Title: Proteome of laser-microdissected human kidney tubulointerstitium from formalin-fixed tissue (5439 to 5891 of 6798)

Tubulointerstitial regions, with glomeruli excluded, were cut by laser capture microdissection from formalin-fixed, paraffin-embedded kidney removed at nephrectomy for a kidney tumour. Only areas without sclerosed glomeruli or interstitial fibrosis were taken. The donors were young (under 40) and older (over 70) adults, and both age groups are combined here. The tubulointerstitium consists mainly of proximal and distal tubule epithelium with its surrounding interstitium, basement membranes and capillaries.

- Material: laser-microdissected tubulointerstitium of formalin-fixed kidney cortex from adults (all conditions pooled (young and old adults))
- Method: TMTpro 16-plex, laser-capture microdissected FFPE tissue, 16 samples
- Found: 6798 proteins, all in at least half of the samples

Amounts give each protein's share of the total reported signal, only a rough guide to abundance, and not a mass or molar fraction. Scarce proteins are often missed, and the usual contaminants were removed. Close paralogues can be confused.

DDX19B (ATP-dependent RNA helicase DDX19B): 14 ppm; TUB (Tubby protein homolog): 14 ppm; APOL3 (Apolipoprotein L3): 14 ppm; FAM8A1 (Protein FAM8A1): 14 ppm; APLP2 (Amyloid beta precursor like protein 2): 14 ppm; ZFYVE16 (Zinc finger FYVE domain-containing protein 16): 14 ppm; GRB14 (Growth factor receptor-bound protein 14): 14 ppm; ME1 (NADP-dependent malic enzyme): 14 ppm; LSM7 (U6 snRNA-associated Sm-like protein LSm7): 14 ppm; PPP3CB (Serine/threonine-protein phosphatase 2B catalytic subunit beta isoform): 14 ppm; LSM14B (Protein LSM14 homolog B): 14 ppm; NCKIPSD (NCK-interacting protein with SH3 domain): 14 ppm; ANKZF1 (tRNA endonuclease ANKZF1): 14 ppm; PLSCR4 (Phospholipid scramblase 4): 14 ppm; SSU72 (RNA polymerase II subunit A C-terminal domain phosphatase SSU72): 14 ppm; IRF9 (Interferon regulatory factor 9): 14 ppm; LSAMP (Limbic system-associated membrane protein): 14 ppm; UTP18 (U3 small nucleolar RNA-associated protein 18 homolog): 14 ppm.
TMEM94 (Transmembrane protein 94): 14 ppm; CRIP1 (Cysteine-rich protein 1): 14 ppm; CNOT10 (CCR4-NOT transcription complex subunit 10): 14 ppm; SMAD5/SMAD1 (Mothers against decapentaplegic homolog 5): 14 ppm; POLR2I (DNA-directed RNA polymerase II subunit RPB9): 14 ppm; CDK6 (Cyclin-dependent kinase 6): 14 ppm; CISD3 (CDGSH iron-sulfur domain-containing protein 3, mitochondrial): 14 ppm; MCL1 (Induced myeloid leukemia cell differentiation protein Mcl-1): 14 ppm; TEAD1/TEAD4/TEAD3/… (Transcriptional enhancer factor TEF-1): 14 ppm; DGAT1 (Diacylglycerol O-acyltransferase 1): 14 ppm; PNO1 (RNA-binding protein PNO1): 14 ppm; RFC5 (Replication factor C subunit 5): 13 ppm; FETUB (Fetuin-B): 13 ppm; JMJD6 (Bifunctional arginine demethylase and lysyl-hydroxylase JMJD6): 13 ppm; NFIX (Nuclear factor 1 X-type): 13 ppm; SUMF1 (Formylglycine-generating enzyme): 13 ppm; RNF170 (E3 ubiquitin-protein ligase RNF170): 13 ppm; ARHGEF37 (Rho guanine nucleotide exchange factor 37): 13 ppm.
TSR2 (Pre-rRNA-processing protein TSR2 homolog): 13 ppm; MYO1F (Unconventional myosin-If): 13 ppm; GCH1 (GTP cyclohydrolase 1): 13 ppm; CDK14 (Cyclin-dependent kinase 14): 13 ppm; GLB1L (Beta-galactosidase-1-like protein): 13 ppm; TMEM168 (Transmembrane protein 168): 13 ppm; DDX3Y (ATP-dependent RNA helicase DDX3Y): 13 ppm; AP5Z1 (AP-5 complex subunit zeta-1): 13 ppm; PRKAB2 (5'-AMP-activated protein kinase subunit beta-2): 13 ppm; PROC (Vitamin K-dependent protein C): 13 ppm; ATP9A (Probable phospholipid-transporting ATPase IIA): 13 ppm; JCAD (Junctional cadherin 5-associated protein): 13 ppm; PPTC7 (Protein phosphatase PTC7 homolog): 13 ppm; CERS4 (Ceramide synthase 4): 13 ppm; USP25 (Ubiquitin carboxyl-terminal hydrolase 25): 13 ppm; DDX56 (Probable ATP-dependent RNA helicase DDX56): 13 ppm; GGT7 (Glutathione hydrolase 7): 13 ppm; NPM3 (Nucleoplasmin-3): 13 ppm.
CD248 (Endosialin): 13 ppm; NPRL3 (GATOR1 complex protein NPRL3): 13 ppm; TOR3A (Torsin-3A): 13 ppm; RPIA (Ribose-5-phosphate isomerase): 13 ppm; GFOD2 (Glucose-fructose oxidoreductase domain-containing protein 2): 13 ppm; REPIN1 (DNA-binding protein REPIN1): 13 ppm; AKAP11 (A-kinase anchor protein 11): 13 ppm; ITPKB (Inositol-trisphosphate 3-kinase B): 13 ppm; UBE2L6 (Ubiquitin/ISG15-conjugating enzyme E2 L6): 13 ppm; MYOZ1 (Myozenin-1): 13 ppm; C1RL (Complement C1r subcomponent-like protein): 13 ppm; INPP5A (Inositol polyphosphate-5-phosphatase A): 13 ppm; ALDH1A3 (Retinaldehyde dehydrogenase 3): 13 ppm; ARHGAP26 (Rho GTPase-activating protein 26): 13 ppm; SH3D19 (SH3 domain-containing protein 19): 13 ppm; GPR155 (Lysosomal cholesterol signaling protein): 13 ppm; GTF3C3 (General transcription factor 3C polypeptide 3): 13 ppm; DPCD (Protein DPCD): 13 ppm.
UTP15 (U3 small nucleolar RNA-associated protein 15 homolog): 13 ppm; PHC3 (Polyhomeotic-like protein 3): 13 ppm; COPS7B (COP9 signalosome complex subunit 7b): 13 ppm; IGLV3-21 (Immunoglobulin lambda variable 3-21): 13 ppm; HEMK2 (Methyltransferase HEMK2): 13 ppm; TIMM17B (Mitochondrial import inner membrane translocase subunit Tim17-B): 13 ppm; ADAM9 (Disintegrin and metalloproteinase domain-containing protein 9): 13 ppm; FERRY3 (Ferry endosomal RAB5 effector complex subunit 3): 13 ppm; EVL (Ena/VASP-like protein): 13 ppm; MTFP1 (Mitochondrial fission process protein 1): 13 ppm; PLEK (Pleckstrin): 13 ppm; ARHGAP8 (Rho GTPase-activating protein 8): 13 ppm; SERINC1 (Serine incorporator 1): 13 ppm; WWTR1 (WW domain-containing transcription regulator protein 1): 13 ppm; MALSU1 (Mitochondrial assembly of ribosomal large subunit protein 1): 13 ppm; PLAC9 (Placenta-specific protein 9): 13 ppm; HERC2 (E3 ubiquitin-protein ligase HERC2): 13 ppm; MGARP (Protein MGARP): 13 ppm.
CCNY (Cyclin-Y): 13 ppm; NFYB (Nuclear transcription factor Y subunit beta): 13 ppm; RAB31 (Ras-related protein Rab-31): 13 ppm; MYH4 (Myosin-4): 13 ppm; IFIT3 (Interferon-induced protein with tetratricopeptide repeats 3): 13 ppm; SCAI (Protein SCAI): 13 ppm; PRAP1 (Proline-rich acidic protein 1): 13 ppm; TRIM22 (E3 ubiquitin-protein ligase TRIM22): 13 ppm; ERG28 (Ergosterol biosynthetic protein 28 homolog): 13 ppm; RBP7 (Retinoid-binding protein 7): 13 ppm; TMEM87A (Transmembrane protein 87A): 13 ppm; TMED1 (Transmembrane emp24 domain-containing protein 1): 13 ppm; LBH (Protein LBH): 13 ppm; IPO8 (Importin-8): 13 ppm; LIPA (Lysosomal acid lipase/cholesteryl ester hydrolase): 13 ppm; METTL13 (eEF1A lysine and N-terminal methyltransferase): 13 ppm; FMNL1 (Formin-like protein 1): 13 ppm; MEST (Mesoderm-specific transcript homolog protein): 13 ppm.
KRR1 (KRR1 small subunit processome component homolog): 13 ppm; OTUD1 (OTU domain-containing protein 1): 13 ppm; ALKBH4 (Alpha-ketoglutarate-dependent dioxygenase alkB homolog 4): 13 ppm; EXOSC8 (Exosome complex component RRP43): 13 ppm; DUS3L (tRNA-dihydrouridine(47) synthase [NAD(P)(+)]-like): 13 ppm; ZHX2 (Zinc fingers and homeoboxes protein 2): 13 ppm; NMRK1 (Nicotinamide riboside kinase 1): 13 ppm; GPC6 (Glypican-6): 13 ppm; NRF1 (Nuclear respiratory factor 1): 13 ppm; VPS37B (Vacuolar protein sorting-associated protein 37B): 13 ppm; ZDHHC13 (Palmitoyltransferase ZDHHC13): 13 ppm; ISLR (Immunoglobulin superfamily containing leucine-rich repeat protein): 13 ppm; FHIP2B (FHF complex subunit HOOK-interacting protein 2B): 12 ppm; IRF3 (Interferon regulatory factor 3): 12 ppm; CHST13 (Carbohydrate sulfotransferase 13): 12 ppm; RAP2A (Ras-related protein Rap-2a): 12 ppm; IFIT2 (Interferon-induced protein with tetratricopeptide repeats 2): 12 ppm; TSPYL1 (Testis-specific Y-encoded-like protein 1): 12 ppm.
APOF (Apolipoprotein F): 12 ppm; SPHK2 (Sphingosine kinase 2): 12 ppm; PIGO (GPI ethanolamine phosphate transferase 3, catalytic subunit): 12 ppm; TMEM120A (Transmembrane protein 120A): 12 ppm; POLR1E (DNA-directed RNA polymerase I subunit RPA49): 12 ppm; MTMR9 (Myotubularin-related protein 9): 12 ppm; TAP2 (Antigen peptide transporter 2): 12 ppm; ZNF512B (Zinc finger protein 512B): 12 ppm; BNIP3 (BCL2/adenovirus E1B 19 kDa protein-interacting protein 3): 12 ppm; SLC44A3 (Choline transporter-like protein 3): 12 ppm; AKR1D1 (Aldo-keto reductase family 1 member D1): 12 ppm; KCTD1 (BTB/POZ domain-containing protein KCTD1): 12 ppm; MAPK12 (Mitogen-activated protein kinase 12): 12 ppm; TMBIM6 (Bax inhibitor 1): 12 ppm; MSTO1 (Protein misato homolog 1): 12 ppm; INHBC (Inhibin beta C chain): 12 ppm; FAM171A1 (Protein FAM171A1): 12 ppm; EIF1B (Eukaryotic translation initiation factor 1b): 12 ppm.
PROZ (Vitamin K-dependent protein Z): 12 ppm; CEP135 (Centrosomal protein of 135 kDa): 12 ppm; LIME1 (Lck-interacting transmembrane adapter 1): 12 ppm; H1-2 (Histone H1.2): 12 ppm; ELP5 (Elongator complex protein 5): 12 ppm; SENP8 (Sentrin-specific protease 8): 12 ppm; GATC (Glutamyl-tRNA(Gln) amidotransferase subunit C, mitochondrial): 12 ppm; CD34 (Hematopoietic progenitor cell antigen CD34): 12 ppm; SHARPIN (Sharpin): 12 ppm; MPDU1 (Mannose-P-dolichol utilization defect 1 protein): 12 ppm; PHAX (Phosphorylated adapter RNA export protein): 12 ppm; MB21D2 (Nucleotidyltransferase MB21D2): 12 ppm; ATL1 (Atlastin-1): 12 ppm; DEPDC5 (GATOR1 complex protein DEPDC5): 12 ppm; SNUPN (Snurportin-1): 12 ppm; VANGL1 (Vang-like protein 1): 12 ppm; RBL2 (Retinoblastoma-like protein 2): 12 ppm; ITGA5 (Integrin alpha-5): 12 ppm.
DIO1 (Type I iodothyronine deiodinase): 12 ppm; UBR5 (E3 ubiquitin-protein ligase UBR5): 12 ppm; GPX7 (Glutathione peroxidase 7): 12 ppm; TTC9C (Tetratricopeptide repeat protein 9C): 12 ppm; PRKAR1B (cAMP-dependent protein kinase type I-beta regulatory subunit): 12 ppm; TGFB1 (Transforming growth factor beta-1 proprotein): 12 ppm; RNF7 (RING-box protein 2): 12 ppm; PRG4 (Proteoglycan 4): 12 ppm; DNAJC2 (DnaJ homolog subfamily C member 2): 12 ppm; UBL7 (Ubiquitin-like protein 7): 12 ppm; MLST8 (Target of rapamycin complex subunit LST8): 12 ppm; NCBP2 (Nuclear cap-binding protein subunit 2): 12 ppm; MPZL1 (Myelin protein zero-like protein 1): 12 ppm; GCFC2 (Intron Large complex component GCFC2): 12 ppm; IGLV9-49 (Immunoglobulin lambda variable 9-49): 12 ppm; TTC7A (Tetratricopeptide repeat protein 7A): 12 ppm; SLC25A23 (Mitochondrial adenyl nucleotide antiporter SLC25A23): 12 ppm; PIGK (GPI-anchor transamidase): 12 ppm.
TBC1D1 (TBC1 domain family member 1): 12 ppm; DNAAF10 (Dynein axonemal assembly factor 10): 12 ppm; MYOM2 (Myomesin-2): 12 ppm; CCDC43 (Coiled-coil domain-containing protein 43): 12 ppm; BTN3A3 (Butyrophilin subfamily 3 member A3): 12 ppm; TMEM68 (DGAT1/2-independent enzyme synthesizing storage lipids): 12 ppm; BSDC1 (BSD domain-containing protein 1): 12 ppm; TXNRD3 (Thioredoxin reductase 3): 12 ppm; PALMD (Palmdelphin): 12 ppm; UPF3B (Regulator of nonsense transcripts 3B): 12 ppm; TBC1D2B (TBC1 domain family member 2B): 12 ppm; LIPC (Hepatic triacylglycerol lipase): 12 ppm; PARP12 (Protein mono-ADP-ribosyltransferase PARP12): 12 ppm; PPP1R37 (Protein phosphatase 1 regulatory subunit 37): 12 ppm; DTX3L (E3 ubiquitin-protein ligase DTX3L): 12 ppm; MBP (Myelin basic protein): 12 ppm; TTC27 (Tetratricopeptide repeat protein 27): 12 ppm; AP1S2 (AP-1 complex subunit sigma-2): 12 ppm.
POMP (Proteasome maturation protein): 12 ppm; MT-CYB (Cytochrome b): 12 ppm; KIAA0319L (Dyslexia-associated protein KIAA0319-like protein): 12 ppm; FAM83H (Protein FAM83H): 12 ppm; DLC1 (Rho GTPase-activating protein 7): 12 ppm; GPR108 (Protein GPR108): 12 ppm; GUCY1A2 (Guanylate cyclase soluble subunit alpha-2): 12 ppm; PVR (Poliovirus receptor): 12 ppm; KATNAL1 (Katanin p60 ATPase-containing subunit A-like 1): 12 ppm; TFEB (Transcription factor EB): 12 ppm; SARAF (Store-operated calcium entry-associated regulatory factor): 12 ppm; NDUFAF8 (NADH dehydrogenase [ubiquinone] 1 alpha subcomplex assembly factor 8): 12 ppm; SLC16A2 (Monocarboxylate transporter 8): 12 ppm; TSPAN8 (Tetraspanin-8): 12 ppm; FAS (Tumor necrosis factor receptor superfamily member 6): 12 ppm; CTIF (CBP80/20-dependent translation initiation factor): 12 ppm; CCDC8 (Coiled-coil domain-containing protein 8): 12 ppm; ISG15 (Ubiquitin-like protein ISG15): 12 ppm.
PPP2R3A (Serine/threonine-protein phosphatase 2A regulatory subunit B'' subunit alpha): 12 ppm; VRK3 (Serine/threonine-protein kinase VRK3): 12 ppm; CNOT7 (CCR4-NOT transcription complex subunit 7): 12 ppm; PYURF (Protein preY, mitochondrial): 12 ppm; INTS10 (Integrator complex subunit 10): 12 ppm; SBNO1 (Protein strawberry notch homolog 1): 11 ppm; MEPCE (7SK snRNA methylphosphate capping enzyme): 11 ppm; TNRC6B (Trinucleotide repeat-containing gene 6B protein): 11 ppm; SNX14 (Sorting nexin-14): 11 ppm; PPP2R5C (Serine/threonine-protein phosphatase 2A 56 kDa regulatory subunit gamma isoform): 11 ppm; BLOC1S2 (Biogenesis of lysosome-related organelles complex 1 subunit 2): 11 ppm; NOVA2 (RNA-binding protein Nova-2): 11 ppm; DENND6A (Protein DENND6A): 11 ppm; BRI3BP (BRI3-binding protein): 11 ppm; SDHAF3 (Succinate dehydrogenase assembly factor 3, mitochondrial): 11 ppm; SAP30L (Histone deacetylase complex subunit SAP30L): 11 ppm; SLC7A5 (Large neutral amino acids transporter small subunit 1): 11 ppm; DYNLT1 (Dynein light chain Tctex-type 1): 11 ppm.
TMEM179B (Transmembrane protein 179B): 11 ppm; TUBA8 (Tubulin alpha-8 chain): 11 ppm; ARHGAP25 (Rho GTPase-activating protein 25): 11 ppm; WDR45 (WD repeat domain phosphoinositide-interacting protein 4): 11 ppm; SLC4A7 (Sodium bicarbonate cotransporter 3): 11 ppm; GSTM4 (Glutathione S-transferase Mu 4): 11 ppm; SNU13 (NHP2-like protein 1): 11 ppm; ADCY9 (Adenylate cyclase type 9): 11 ppm; MTHFD1L (Monofunctional C1-tetrahydrofolate synthase, mitochondrial): 11 ppm; SLC5A3 (Sodium/myo-inositol cotransporter): 11 ppm; SETMAR (Histone-lysine N-methyltransferase SETMAR): 11 ppm; LDLRAP1 (Low density lipoprotein receptor adapter protein 1): 11 ppm; RFC1 (Replication factor C subunit 1): 11 ppm; GLE1 (mRNA export factor GLE1): 11 ppm; PTPN9 (Tyrosine-protein phosphatase non-receptor type 9): 11 ppm; SRCAP (Helicase SRCAP): 11 ppm; RNF11 (RING finger protein 11): 11 ppm; MUL1 (Mitochondrial ubiquitin ligase activator of NFKB 1): 11 ppm.
PGM2L1 (Glucose 1,6-bisphosphate synthase): 11 ppm; PAX8 (Paired box protein Pax-8): 11 ppm; ZSCAN18 (Zinc finger and SCAN domain-containing protein 18): 11 ppm; EXOSC4 (Exosome complex component RRP41): 11 ppm; ARFRP1 (ADP-ribosylation factor-related protein 1): 11 ppm; DNAJC16 (DnaJ homolog subfamily C member 16): 11 ppm; FLYWCH2 (FLYWCH family member 2): 11 ppm; SCAMP4 (Secretory carrier-associated membrane protein 4): 11 ppm; TLR3 (Toll-like receptor 3): 11 ppm; TCEAL1 (Transcription elongation factor A protein-like 1): 11 ppm; THOC7 (THO complex subunit 7): 11 ppm; RPL36A (Large ribosomal subunit protein eL42): 11 ppm; GLB1L2 (Beta-galactosidase-1-like protein 2): 11 ppm; CAB39L (Calcium-binding protein 39-like): 11 ppm; RBPMS2 (RNA-binding protein with multiple splicing 2): 11 ppm; BTC (Probetacellulin): 11 ppm; TTC39A (Tetratricopeptide repeat protein 39A): 11 ppm; IGHV3-64D (Immunoglobulin heavy variable 3-64D): 11 ppm.
JAGN1 (Protein jagunal homolog 1): 11 ppm; TMEM115 (Transmembrane protein 115): 11 ppm; RBSN (Rabenosyn-5): 11 ppm; GIGYF1 (GRB10-interacting GYF protein 1): 11 ppm; METTL9 (Protein-L-histidine N-pros-methyltransferase): 11 ppm; POLI (DNA polymerase iota): 11 ppm; C15orf40 (UPF0235 protein C15orf40): 11 ppm; IGHV3-15 (Immunoglobulin heavy variable 3-15): 11 ppm; KAT8 (Histone acetyltransferase KAT8): 11 ppm; CWC22 (Pre-mRNA-splicing factor CWC22 homolog): 11 ppm; POU3F3 (POU domain, class 3, transcription factor 3): 11 ppm; TSR1 (Pre-rRNA-processing protein TSR1 homolog): 11 ppm; NSUN5/NSUN5P2 (28S rRNA (cytosine-C(5))-methyltransferase): 11 ppm; MPHOSPH10 (U3 small nucleolar ribonucleoprotein protein MPP10): 11 ppm; PARP14 (Protein mono-ADP-ribosyltransferase PARP14): 11 ppm; COX16 (Cytochrome c oxidase assembly protein COX16 homolog, mitochondrial): 11 ppm; SPPL2B (Signal peptide peptidase-like 2B): 11 ppm; STK39 (STE20/SPS1-related proline-alanine-rich protein kinase): 11 ppm.
PPP2R5B (Serine/threonine-protein phosphatase 2A 56 kDa regulatory subunit beta isoform): 11 ppm; SHBG (Sex hormone-binding globulin): 11 ppm; CIC (Protein capicua homolog): 11 ppm; OBSL1 (Obscurin-like protein 1): 11 ppm; PDGFB (Platelet-derived growth factor subunit B): 11 ppm; NAALAD2 (N-acetylated-alpha-linked acidic dipeptidase 2): 11 ppm; TMEM167A (Protein kish-A): 11 ppm; GOLT1B (Vesicle transport protein GOT1B): 11 ppm; KLHL36 (Kelch-like protein 36): 11 ppm; TXNDC9 (Thioredoxin domain-containing protein 9): 11 ppm; ST7 (Suppressor of tumorigenicity 7 protein): 11 ppm; COL26A1 (Collagen alpha-1(XXVI) chain): 11 ppm; SULT1A2 (Sulfotransferase 1A2): 11 ppm; PBX1/PBX2 (Pre-B-cell leukemia transcription factor 1): 11 ppm; IGLV2-23 (Immunoglobulin lambda variable 2-23): 11 ppm; NFATC2IP (NFATC2-interacting protein): 11 ppm; EHBP1 (EH domain-binding protein 1): 11 ppm; LTBP3 (Latent-transforming growth factor beta-binding protein 3): 11 ppm.
TAOK2 (Serine/threonine-protein kinase TAO2): 11 ppm; NUDT15 (Nucleotide triphosphate diphosphatase NUDT15): 11 ppm; MTERF2 (Transcription termination factor 2, mitochondrial): 11 ppm; ULK3 (Serine/threonine-protein kinase ULK3): 11 ppm; CDC27 (Cell division cycle protein 27 homolog): 11 ppm; INPP5K (Inositol polyphosphate 5-phosphatase K): 11 ppm; MAK16 (Protein MAK16 homolog): 11 ppm; SLC25A25 (Mitochondrial adenyl nucleotide antiporter SLC25A25): 11 ppm; RIF1 (Telomere-associated protein RIF1): 11 ppm; EGFL7 (Epidermal growth factor-like protein 7): 11 ppm; ANKRD54 (Ankyrin repeat domain-containing protein 54): 11 ppm; NFYC (Nuclear transcription factor Y subunit gamma): 11 ppm; MAP9 (Microtubule-associated protein 9): 11 ppm; FLCN (Folliculin): 11 ppm; MRPL52 (Large ribosomal subunit protein mL52): 11 ppm; ABHD5 (1-acylglycerol-3-phosphate O-acyltransferase ABHD5): 11 ppm; AAR2 (Protein AAR2 homolog): 11 ppm; CASP10 (Caspase-10): 11 ppm.
ITGAM (Integrin alpha-M): 11 ppm; MRPL34 (Large ribosomal subunit protein bL34m): 11 ppm; WDR19 (WD repeat-containing protein 19): 11 ppm; SARM1 (NAD(+) hydrolase SARM1): 11 ppm; SEC14L1 (SEC14-like protein 1): 11 ppm; SFT2D3 (Vesicle transport protein SFT2C): 10 ppm; PABIR1 (PPP2R1A-PPP2R2A-interacting phosphatase regulator 1): 10 ppm; CYBC1 (Cytochrome b-245 chaperone 1): 10 ppm; TRPT1 (tRNA 2'-phosphotransferase 1): 10 ppm; SMIM7 (Small integral membrane protein 7): 10 ppm; DDX20 (Probable ATP-dependent RNA helicase DDX20): 10 ppm; TBC1D22B (TBC1 domain family member 22B): 10 ppm; BPTF (Nucleosome-remodeling factor subunit BPTF): 10 ppm; PLCD4 (1-phosphatidylinositol 4,5-bisphosphate phosphodiesterase delta-4): 10 ppm; RBM6 (RNA-binding protein 6): 10 ppm; HTD2 (Hydroxyacyl-thioester dehydratase type 2, mitochondrial): 10 ppm; SLC51B (Organic solute transporter subunit beta): 10 ppm; SASH1 (SAM and SH3 domain-containing protein 1): 10 ppm.
TOR4A (Torsin-4A): 10 ppm; NHLRC3 (NHL repeat-containing protein 3): 10 ppm; MTMR3 (Phosphatidylinositol-3,5-bisphosphate 3-phosphatase MTMR3): 10 ppm; LPIN3 (Phosphatidate phosphatase LPIN3): 10 ppm; YTHDF1 (YTH domain-containing family protein 1): 10 ppm; VPS72 (Vacuolar protein sorting-associated protein 72 homolog): 10 ppm; INPP5D (Phosphatidylinositol 3,4,5-trisphosphate 5-phosphatase 1): 10 ppm; FPGS (Folylpolyglutamate synthase, mitochondrial): 10 ppm; BCHE (Cholinesterase): 10 ppm; PRR5 (Proline-rich protein 5): 10 ppm; MAPKAP1 (Target of rapamycin complex 2 subunit MAPKAP1): 10 ppm; TNIK (TRAF2 and NCK-interacting protein kinase): 10 ppm; YTHDF2 (YTH domain-containing family protein 2): 10 ppm; GNG5 (Guanine nucleotide-binding protein G(I)/G(S)/G(O) subunit gamma-5): 10 ppm; ATP9B (Probable phospholipid-transporting ATPase IIB): 10 ppm; SLC2A11 (Solute carrier family 2, facilitated glucose transporter member 11): 10 ppm; NMES1 (Normal mucosa of esophagus-specific gene 1 protein): 10 ppm; GOLM2 (Protein GOLM2): 10 ppm.
PHRF1 (PHD and RING finger domain-containing protein 1): 10 ppm; CPSF4 (Cleavage and polyadenylation specificity factor subunit 4): 10 ppm; HECTD4 (Probable E3 ubiquitin-protein ligase HECTD4): 10 ppm; HDAC3 (Histone deacetylase 3): 10 ppm; CNOT11 (CCR4-NOT transcription complex subunit 11): 10 ppm; BARGIN (Bargin): 10 ppm; PPP2CB (Serine/threonine-protein phosphatase 2A catalytic subunit beta isoform): 10 ppm; IFT25 (Intraflagellar transport protein 25 homolog): 10 ppm; ADIPOQ (Adiponectin): 10 ppm; SPARCL1 (SPARC-like protein 1): 10 ppm; TAB3 (TGF-beta-activated kinase 1 and MAP3K7-binding protein 3): 10 ppm; BBS4 (BBSome complex member BBS4): 10 ppm; RBM23 (Probable RNA-binding protein 23): 10 ppm; USP13 (Ubiquitin carboxyl-terminal hydrolase 13): 10 ppm; SCAF1 (Splicing factor, arginine/serine-rich 19): 10 ppm; HPR (Haptoglobin-related protein): 10 ppm; ATG9A (Autophagy-related protein 9A): 10 ppm; TANC2 (Protein TANC2): 10 ppm.
MAP3K2 (Mitogen-activated protein kinase kinase kinase 2): 10 ppm; MAN1C1 (Mannosyl-oligosaccharide 1,2-alpha-mannosidase IC): 10 ppm; RABAC1 (Prenylated Rab acceptor protein 1): 10 ppm; SQSTM1 (Sequestosome-1): 10 ppm; ABO (Histo-blood group ABO system transferase): 10 ppm; CPNE2 (Copine-2): 10 ppm; LCAT (Phosphatidylcholine-sterol acyltransferase): 10 ppm; MAGIX (PDZ domain-containing protein MAGIX): 10 ppm; TRIM32 (E3 ubiquitin-protein ligase TRIM32): 10 ppm; TMEM106B (Transmembrane protein 106B): 10 ppm; NGFR (Tumor necrosis factor receptor superfamily member 16): 10 ppm; RAD1 (Cell cycle checkpoint protein RAD1): 10 ppm; RIOK3 (Serine/threonine-protein kinase RIO3): 10 ppm; SUGP1 (SURP and G-patch domain-containing protein 1): 9.9 ppm; AKR1C2 (Aldo-keto reductase family 1 member C2): 9.9 ppm; COPRS (Coordinator of PRMT5 and differentiation stimulator): 9.9 ppm; MELTF (Melanotransferrin): 9.9 ppm; ERCC5 (DNA excision repair protein ERCC-5): 9.9 ppm.
UPP1 (Uridine phosphorylase 1): 9.9 ppm; KIF7 (Kinesin-like protein KIF7): 9.9 ppm; ZNF362 (Zinc finger protein 362): 9.9 ppm; NUDT1 (Oxidized purine nucleoside triphosphate hydrolase): 9.9 ppm; ATP6V1G2 (V-type proton ATPase subunit G 2): 9.9 ppm; FGD3 (FYVE, RhoGEF and PH domain-containing protein 3): 9.9 ppm; PHF3 (PHD finger protein 3): 9.9 ppm; PTPN2 (Tyrosine-protein phosphatase non-receptor type 2): 9.9 ppm; KIAA2013 (Uncharacterized protein KIAA2013): 9.9 ppm; KXD1 (KxDL motif-containing protein 1): 9.8 ppm; RABIF (Guanine nucleotide exchange factor MSS4): 9.8 ppm; POLR2G (DNA-directed RNA polymerase II subunit RPB7): 9.8 ppm; CCM2 (Cerebral cavernous malformations 2 protein): 9.8 ppm; ABI3 (ABI gene family member 3): 9.8 ppm; HERPUD1 (Homocysteine-responsive endoplasmic reticulum-resident ubiquitin-like domain member 1 protein): 9.8 ppm; TPBG (Trophoblast glycoprotein): 9.8 ppm; HS6ST2 (Heparan-sulfate 6-O-sulfotransferase 2): 9.8 ppm; TSPO (Translocator protein): 9.8 ppm.
TMA7 (Translation machinery-associated protein 7): 9.8 ppm; SETD1A (Histone-lysine N-methyltransferase SETD1A): 9.8 ppm; STK4 (Serine/threonine-protein kinase 4): 9.8 ppm; CHD2 (Chromodomain-helicase-DNA-binding protein 2): 9.8 ppm; POLR3B (DNA-directed RNA polymerase III subunit RPC2): 9.8 ppm; PLIN2 (Perilipin-2): 9.8 ppm; TMCO3 (Transmembrane and coiled-coil domain-containing protein 3): 9.8 ppm; CLDN16 (Claudin-16): 9.8 ppm; HLA-DMA (HLA class II histocompatibility antigen, DM alpha chain): 9.8 ppm; MFSD12 (Major facilitator superfamily domain-containing protein 12): 9.7 ppm; TMEM186 (Transmembrane protein 186): 9.7 ppm; XDH (Xanthine dehydrogenase/oxidase): 9.7 ppm; PODN (Podocan): 9.7 ppm; POLR3C (DNA-directed RNA polymerase III subunit RPC3): 9.7 ppm; SLPI (Antileukoproteinase): 9.7 ppm; YIPF6 (Protein YIPF6): 9.7 ppm; IPO13 (Importin-13): 9.7 ppm; ANGPTL8 (Angiopoietin-like protein 8): 9.7 ppm.
CLCN7 (H(+)/Cl(-) exchange transporter 7): 9.7 ppm; DHRSX (Polyprenol dehydrogenase): 9.6 ppm; PEAK1 (Inactive tyrosine-protein kinase PEAK1): 9.6 ppm; PPP6R1 (Serine/threonine-protein phosphatase 6 regulatory subunit 1): 9.6 ppm; HMGN2 (Non-histone chromosomal protein HMG-17): 9.6 ppm; TMEM259 (Membralin): 9.6 ppm; HID1 (Protein HID1): 9.6 ppm; ASCC1 (Activating signal cointegrator 1 complex subunit 1): 9.6 ppm; PIH1D1 (PIH1 domain-containing protein 1): 9.6 ppm; GNG7 (Guanine nucleotide-binding protein G(I)/G(S)/G(O) subunit gamma-7): 9.6 ppm; APBB2 (Amyloid beta precursor protein binding family B member 2): 9.6 ppm; LYRM7 (Complex III assembly factor LYRM7): 9.6 ppm; IGF2 (Insulin-like growth factor 2): 9.5 ppm; C5orf24 (UPF0461 protein C5orf24): 9.5 ppm; GAS2 (Growth arrest-specific protein 2): 9.5 ppm; POU2F1 (POU domain, class 2, transcription factor 1): 9.5 ppm; LGALS9 (Galectin-9): 9.5 ppm; DOCK5 (Dedicator of cytokinesis protein 5): 9.5 ppm.
LPCAT1 (Lysophosphatidylcholine acyltransferase 1): 9.5 ppm; MED1 (Mediator of RNA polymerase II transcription subunit 1): 9.5 ppm; HACE1 (E3 ubiquitin-protein ligase HACE1): 9.5 ppm.